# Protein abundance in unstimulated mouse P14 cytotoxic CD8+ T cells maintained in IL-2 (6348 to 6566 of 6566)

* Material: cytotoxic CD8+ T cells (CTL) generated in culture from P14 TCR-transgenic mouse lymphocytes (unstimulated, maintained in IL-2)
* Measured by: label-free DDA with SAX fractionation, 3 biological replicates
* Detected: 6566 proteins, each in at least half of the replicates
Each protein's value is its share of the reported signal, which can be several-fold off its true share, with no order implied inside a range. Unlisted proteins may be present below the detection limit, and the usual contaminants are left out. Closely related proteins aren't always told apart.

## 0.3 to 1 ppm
Afg1l (AFG1-like ATPase); Akr1b8 (Aldose reductase-related protein 2); Arel1 (Apoptosis-resistant E3 ubiquitin protein ligase 1); Asb3 (Ankyrin repeat and SOCS box protein 3); Ccnc (Cyclin-C); Cd27 (CD27 antigen); Cdk8 (Cyclin-dependent kinase 8); Cep76 (Centrosomal protein of 76 kDa); Chka (Choline kinase alpha); Csrp2 (Cysteine and glycine-rich protein 2); Depdc1a (DEP domain-containing protein 1A); Dgkh (Diacylglycerol kinase eta); Dnlz (DNL-type zinc finger protein); Dtwd1 (tRNA-uridine aminocarboxypropyltransferase 1); Endov (Endonuclease V); Entpd7 (Ectonucleoside triphosphate diphosphohydrolase 7); Eri3 (ERI1 exoribonuclease 3); Fam110a (Protein FAM110A); Fam234b (Protein FAM234B); Fanca (Fanconi anemia group A protein homolog); Fancg (Fanconi anemia group G protein homolog); Fbxo42 (F-box only protein 42); Fgd6 (FYVE, RhoGEF and PH domain-containing protein 6); Gmcl1 (Germ cell-less protein-like 1).
Gmeb2 (Glucocorticoid modulatory element-binding protein 2); Gzf1 (GDNF-inducible zinc finger protein 1); H2-DMa (Class II histocompatibility antigen, M alpha chain); Ighm (Immunoglobulin heavy constant mu); Iqcb1 (IQ calmodulin-binding motif-containing protein 1); Irf5 (Interferon regulatory factor 5); Itm2c (Integral membrane protein 2C); Lrrc1 (Leucine-rich repeat-containing protein 1); Lztfl1 (Leucine zipper transcription factor-like protein 1); Lztr1 (Leucine-zipper-like transcriptional regulator 1); Map3k8 (Mitogen-activated protein kinase kinase kinase 8); Mau2 (MAU2 chromatid cohesion factor homolog); Mpv17 (Mitochondrial inner membrane protein Mpv17); Mrpl34 (Large ribosomal subunit protein bL34m); Mterf1a/Mterf1b (Transcription termination factor 1a, mitochondrial); Mtf1 (Metal regulatory transcription factor 1); Nadk (NAD kinase); Ndufaf6 (NADH dehydrogenase (ubiquinone) complex I, assembly factor 6); Nr1h2/Nr1h3 (Oxysterols receptor LXR-beta); Nudt1 (Oxidized purine nucleoside triphosphate hydrolase); Nufip1 (FMR1-interacting protein NUFIP1); Pdss1 (All trans-polyprenyl-diphosphate synthase PDSS1); Phf19 (PHD finger protein 19); Phykpl (5-phosphohydroxy-L-lysine phospho-lyase).
Pigq (Phosphatidylinositol N-acetylglucosaminyltransferase subunit Q); Plxna1 (Plexin-A1); Pphln1 (Periphilin-1); Prepl (Prolyl endopeptidase-like); Psen1 (Presenilin-1); Pttg1 (Securin); Qrsl1 (Glutamyl-tRNA(Gln) amidotransferase subunit A, mitochondrial); Rnf146 (E3 ubiquitin-protein ligase RNF146); RO60 (RNA-binding protein Ro60); Rpp14 (Ribonuclease P protein subunit p14); Rprd1a (Regulation of nuclear pre-mRNA domain-containing protein 1A); Rras (Ras-related protein R-Ras); Rrm2b (Ribonucleoside-diphosphate reductase subunit M2 B); Sec14l1 (SEC14-like protein 1); Senp8 (Sentrin-specific protease 8); Setd5 (Histone-lysine N-methyltransferase SETD5); Smpd2 (Sphingomyelin phosphodiesterase 2); Snapc1 (snRNA-activating protein complex subunit 1); Stard3nl (STARD3 N-terminal-like protein); Stx2 (Syntaxin-2); Szt2 (KICSTOR complex protein SZT2); Tada2b (Transcriptional adaptor 2B); Taf1c (TATA box-binding protein-associated factor RNA polymerase I subunit C); Taok2 (Serine/threonine-protein kinase TAO2).
Terf1 (Telomeric repeat-binding factor 1); Tfb2m (Dimethyladenosine transferase 2, mitochondrial); Tmem176a (Transmembrane protein 176A); Trim31 (E3 ubiquitin-protein ligase TRIM31); Trit1 (tRNA dimethylallyltransferase); Tstd3 (Thiosulfate sulfurtransferase/rhodanese-like domain-containing protein 3); Tvp23b (Golgi apparatus membrane protein TVP23 homolog B); Upf3a (UPF3 regulator of nonsense transcripts homolog A (Yeast)); Vezt (Vezatin); Vps13d (Vacuolar protein sorting 13D); Zcchc7 (Zinc finger CCHC domain-containing protein 7); Zfpm1 (Zinc finger protein ZFPM1); Zfyve26 (Zinc finger FYVE domain-containing protein 26); Znhit1 (Zinc finger HIT domain-containing protein 1).

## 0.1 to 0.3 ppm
Abca7 (ATP-binding cassette sub-family A member 7); Abhd13 (Protein ABHD13); Acad10 (Acyl-CoA dehydrogenase family member 10); Agtpbp1 (Cytosolic carboxypeptidase 1); Ankrd49 (Ankyrin repeat domain-containing protein 49); Ano8 (Anoctamin-8); Apc (Adenomatous polyposis coli protein); Arid5b (AT-rich interactive domain-containing protein 5B); B4galt7 (Beta-1,4-galactosyltransferase 7); Btbd10 (BTB/POZ domain-containing protein 10); Calhm2 (Calcium homeostasis modulator protein 2); Ccdc82 (Coiled-coil domain-containing protein 82); Chfr (E3 ubiquitin-protein ligase CHFR); Clip2 (CAP-Gly domain-containing linker protein 2); Clk4 (Dual specificity protein kinase CLK4); Cxcr4 (C-X-C chemokine receptor type 4).
Cyren (Cell cycle regulator of non-homologous end joining); Dalrd3 (DALR anticodon-binding domain-containing protein 3); Dapk2 (Death-associated protein kinase 2); Ddx11 (ATP-dependent DNA helicase DDX11); Dhdds (Dehydrodolichyl diphosphate synthase complex subunit Dhdds); Dhx40 (Probable ATP-dependent RNA helicase DHX40); Dpp7 (Dipeptidyl peptidase 2); Edaradd (Ectodysplasin-A receptor-associated adapter protein); Edrf1 (Erythroid differentiation-related factor 1); Elk3 (ETS domain-containing protein Elk-3); Ercc6 (DNA excision repair protein ERCC-6); Fam221a (Protein FAM221A); Fbxo9 (F-box only protein 9); Fuom (Fucose mutarotase); Ganc (Neutral alpha-glucosidase C); Gas8 (Dynein regulatory complex subunit 4).
Ggcx (Vitamin K-dependent gamma-carboxylase); Gpatch2 (G patch domain-containing protein 2); Gtf2h5 (General transcription factor IIH subunit 5); Herc6 (E3 ISG15--protein ligase Herc6); Ibtk (Inhibitor of Bruton tyrosine kinase); Ifi203 (Interferon-activable protein 203); Ing1 (Inhibitor of growth protein 1); Inpp4a (Inositol polyphosphate-4-phosphatase type I A); Itga1 (Integrin alpha-1); Itga3 (Integrin alpha-3); Itgb3bp (Centromere protein R); Josd2 (Josephin-2); L2hgdh (L-2-hydroxyglutarate dehydrogenase, mitochondrial); Lman2l (VIP36-like protein); Magi3 (Membrane-associated guanylate kinase, WW and PDZ domain-containing protein 3); Marchf6 (E3 ubiquitin-protein ligase MARCHF6).
Mcm9 (DNA helicase MCM9); Mdfic (MyoD family inhibitor domain-containing protein); Mettl15 (12S rRNA N(4)-cytidine methyltransferase METTL15); Mfsd1 (Lysosomal dipeptide transporter MFSD1); Mical3 ([F-actin]-monooxygenase MICAL3); Micu2 (Calcium uptake protein 2, mitochondrial); Mllt3 (Protein AF-9); Mns1 (Meiosis-specific nuclear structural protein 1); Mvb12b (Multivesicular body subunit 12B); Mybl2 (Myb-related protein B); Ncoa1 (Nuclear receptor coactivator 1); Ofd1 (Centriole and centriolar satellite protein OFD1); Patz1 (POZ (BTB) and AT hook-containing zinc finger 1); Pdia5 (Protein disulfide-isomerase A5); Pign (GPI ethanolamine phosphate transferase 1); Plcb3 (1-phosphatidylinositol 4,5-bisphosphate phosphodiesterase beta-3).
Poglut3 (Protein O-glucosyltransferase 3); Prelid3b (PRELI domain containing protein 3B); Pygo2 (Pygopus 2); Rad52 (DNA repair protein RAD52 homolog); Rcbtb1 (RCC1 and BTB domain-containing protein 1); Rell1 (RELT-like protein 1); Rest (RE1-silencing transcription factor); Rfng (Beta-1,3-N-acetylglucosaminyltransferase radical fringe); Rgs12 (Regulator of G-protein signaling 12); Rgs18 (Regulator of G-protein signaling 18); Rmnd1 (Required for meiotic nuclear division protein 1 homolog); Rnf5 (E3 ubiquitin-protein ligase RNF5); Rundc1 (RUN domain-containing protein 1); Rusf1 (RUS family member 1); Scaper (S phase cyclin A-associated protein in the ER); Setdb2 (Histone-lysine N-methyltransferase SETDB2).
Sfxn2 (Sideroflexin-2); Shpk (Sedoheptulokinase); Skil (Ski-like protein); Slc4a8 (Electroneutral sodium bicarbonate exchanger 1); Smcr8 (Guanine nucleotide exchange protein SMCR8); Smyd2 (N-lysine methyltransferase SMYD2); Snapc3 (snRNA-activating protein complex subunit 3); Snx10 (Sorting nexin-10); Spata2 (Spermatogenesis-associated protein 2); Specc1l (Cytospin-A); Spred2 (Sprouty-related, EVH1 domain-containing protein 2); Ssh2 (Protein phosphatase Slingshot homolog 2); Ssh3 (Protein phosphatase Slingshot homolog 3); St7 (Suppressor of tumorigenicity 7 protein); Sts (Steryl-sulfatase); Suco (SUN domain-containing ossification factor).
Taf1b (TATA box-binding protein-associated factor RNA polymerase I subunit B); TCAIM (T-cell activation inhibitor, mitochondrial); Timm10 (Mitochondrial import inner membrane translocase subunit Tim10); Tlnrd1 (Talin rod domain-containing protein 1); Tmem120b (Transmembrane protein 120B); Tmem161b (Transmembrane protein 161B); Tmem168 (Transmembrane protein 168); Tmem40 (Transmembrane protein 40); Tnfsf9 (Tumor necrosis factor ligand superfamily member 9); Traf3 (TNF receptor-associated factor 3); Ttc17 (Tetratricopeptide repeat protein 17); Ttyh3 (Protein tweety homolog 3); Wasl (Actin nucleation-promoting factor WASL); Wdr24 (GATOR2 complex protein WDR24); Zbtb2 (Zinc finger and BTB domain containing 2); Zbtb38 (Zinc finger and BTB domain-containing protein 38).
Zbtb40 (Zinc finger and BTB domain containing 40); Zkscan3 (Zinc finger protein with KRAB and SCAN domains 3); Zmiz2 (Zinc finger MIZ domain-containing protein 2); Zmym5 (Zinc finger MYM-type protein 5); Znf319 (Zinc finger protein 319); Znf687 (Zinc finger protein 687); Znf787 (Zinc finger protein 787); Znf865 (Zinc finger protein 865); Zscan26 (Zinc finger and SCAN domain-containing protein 26).

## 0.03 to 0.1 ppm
Dazap2 (DAZ-associated protein 2); Dgkq (Diacylglycerol kinase theta); Enkd1 (Enkurin domain-containing protein 1); Lrrc42 (Leucine-rich repeat-containing protein 42); Mapk8ip3 (C-Jun-amino-terminal kinase-interacting protein 3); Numbl (Numb-like protein); Plagl2 (PLAGL2); Slc35c1 (GDP-fucose transporter 1); Slx4 (Structure-specific endonuclease subunit SLX4); Taf1a (TATA box-binding protein-associated factor RNA polymerase I subunit A); Trim41 (E3 ubiquitin-protein ligase TRIM41); Zbtb21 (Zinc finger and BTB domain containing 21).